## Protein changes in human monocyte-derived mature dendritic cells 8 hours after HSV-2 infection

Human monocyte-derived dendritic cells, matured with IL-1β, IL-6, TNF-α and prostaglandin E2, were infected with herpes simplex virus type 2 at a multiplicity of 5 or mock-infected, and compared after 8 hours. The search database held human and HSV-1 sequences only. HSV-2 proteins are therefore identified by peptides conserved between the two viruses and are named after their HSV-1 counterparts.

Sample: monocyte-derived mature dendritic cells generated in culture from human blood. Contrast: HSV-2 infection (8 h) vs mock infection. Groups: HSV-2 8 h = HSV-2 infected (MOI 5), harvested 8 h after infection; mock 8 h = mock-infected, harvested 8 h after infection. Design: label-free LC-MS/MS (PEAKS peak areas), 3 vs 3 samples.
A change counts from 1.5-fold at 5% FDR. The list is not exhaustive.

Of 3695 proteins tested, 5 were higher and 2 lower in “HSV-2 8 h” than in “mock 8 h”.

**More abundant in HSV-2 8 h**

| Symbol | Description | Factor |
| --- | --- | --- |
| UL42 | DNA polymerase processivity factor | 76x |
| UL54 | mRNA export factor | 62x |
| UL48 | Tegument protein VP16 | 53x |
| RIR2 | Ribonucleoside-diphosphate reductase small subunit | 50x |
| RIR1 | Ribonucleoside-diphosphate reductase large subunit | 4.8x |

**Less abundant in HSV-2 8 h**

| Gene | Description | Factor |
| --- | --- | --- |
| PRKDC | DNA-dependent protein kinase catalytic subunit | 12x |
| CCL22 | C-C motif chemokine 22 | 6.2x |

The increased proteins are viral early and regulatory proteins, including the DNA polymerase processivity factor UL42, ICP27 (UL54), VP16 and ribonucleotide reductase. Two host proteins fall. One is the DNA-dependent protein kinase catalytic subunit PRKDC, which herpes simplex viruses are known to target for proteasomal degradation through ICP0. The other is the chemokine CCL22.